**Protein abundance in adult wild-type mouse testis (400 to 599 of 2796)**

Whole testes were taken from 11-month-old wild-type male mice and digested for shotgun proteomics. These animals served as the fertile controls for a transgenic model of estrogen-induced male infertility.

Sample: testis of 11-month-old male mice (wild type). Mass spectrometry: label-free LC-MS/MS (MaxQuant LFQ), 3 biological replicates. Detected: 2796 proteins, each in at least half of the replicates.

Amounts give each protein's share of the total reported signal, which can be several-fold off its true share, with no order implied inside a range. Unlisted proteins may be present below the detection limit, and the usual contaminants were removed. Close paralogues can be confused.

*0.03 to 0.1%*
- Aars1
- Acadl
- Acadm
- Acads
- Acadvl
- Actr1a
- Adam2
- Adh1
- Adissp
- Ahsg
- Ap1b1
- Ap2a1
- Ap2m1
- Asns
- Atic
- Atp5f1c
- Atp5if1
- Atp5pb
- Atp5pd
- Atp6v1a
- Atxn10
- Bag6
- Calu
- Capza1
- Capzb
- Cat
- Cct6b
- Ces1c
- Ciapin1
- Ckap5
- Col1a1
- Col6a1
- Copb1
- Cops2
- Cops4
- Cox4i1
- Cp
- Ctsd
- Cul3
- Cyb5a
- Cyrib
- Dars1
- Dbi
- Dctn2
- Ddb1
- Dnaaf1
- Dnaja1
- Dnaja2
- Dpp3
- Dpysl2
- Dync2h1
- Echs1
- Edc4
- Efhd2
- Eftud2
- Ehd1
- Eif1
- Eif3a
- Eif3b
- Eif4a2
- Elavl1
- Erh
- Erlin2
- Erp44
- Esd
- Etfb
- Farsa
- Farsb
- Fkbp6
- Fus
- Gc
- Gcn1
- Gfus
- Gk2
- Glod4
- Glud1
- Gmfb
- Gnai2
- Gnpda1
- Gpd2
- Gspt1
- Hbb-b2
- Hdgf
- Hist1h2bp/H2bc12/H2bc4/…
- Hnrnpa0
- Hnrnpab
- Hsd3b6/Hsd3b3/Hsd3b2
- Idh3a
- Idi1
- Ilf3
- Iqgap1
- Itpa
- Kars1
- Khsrp
- Kng1
- Lancl2
- Lap3
- Lman2
- Lrpap1
- Manf
- Mapre1
- Mif
- Mtch2
- Mtpn
- Mug1
- Myh10
- Myl6
- Nagk
- Ndufs1
- Nploc4
- Nsfl1c
- Otub1
- Pa2g4
- Pafah1b1
- Pafah1b2
- Pc
- Pcna
- Pcyt1a
- Pdcd6ip
- Pgm1
- Phb1
- Phgdh
- Ppp1r7
- Ppp2ca
- Ppp5c
- Prdx5
- Prep
- Prkar1a
- Prpf19
- Prpf8
- Prxl2a
- Psma3
- Psmb1
- Psmb4
- Psmb6
- Psmb7
- Psmc1
- Psmc3
- Psmc5
- Psmd12
- Psmd13
- Psmd14
- Psmd3
- Psmd6
- Pspc1
- Pzp
- Rab6a/Rab6b
- Rap1b
- Rars1
- Rbm3
- Rcn2
- Rnh1
- Rnls
- Rpl10a
- Rpl22
- Rpl4
- Rpl9
- Rplp1
- Rps10
- Rps13
- Rps18
- Rps19
- Rps4x
- Rps7
- Rps8
- Rps9
- Rtcb
- Sdhb
- Sec22b
- Septin2
- Serpinc1
- Sf3b3
- Shmt1
- Slc25a3
- Smcp
- Snrnp200
- Srsf3
- Stk31
- Sugt1
- Sumo2
- Tagln
- Top2a
- Tpt1
- Tst
- Tuba8
- Tufm
- Txn
- Txndc2
- Uba6
- Ube2i
- Ugt1a6
- Usp9x
- Vapa
- Vapb
- Vdac1
- Vps35
- Wdr1
- Wdr35
- Ybx3
- Ywhah